1,2,4-Benzenetriol

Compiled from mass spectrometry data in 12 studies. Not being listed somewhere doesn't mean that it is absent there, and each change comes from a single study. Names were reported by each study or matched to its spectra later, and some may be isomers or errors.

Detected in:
  leaf (Arabidopsis thaliana): 2 studies
  inflorescence (Arabidopsis thaliana): 1 study
  root (Arabidopsis thaliana): 1 study
  skeletal muscle (Bos taurus): 1 study
  cultured cells (Escherichia coli): 1 study
  K562 cells (Homo sapiens): 1 study
  breast milk (Homo sapiens): 1 study
  blood plasma (Homo sapiens): 1 study
  feces (Homo sapiens): 1 study
  hPSC-derived Schwann cells (Homo sapiens): 1 study
  juvenile (Metacarcinus magister): 1 study
  heart (Mus musculus): 1 study
  heart (Rattus norvegicus): 1 study
  liver (Rattus norvegicus): 1 study
  blood serum (Rattus norvegicus): 1 study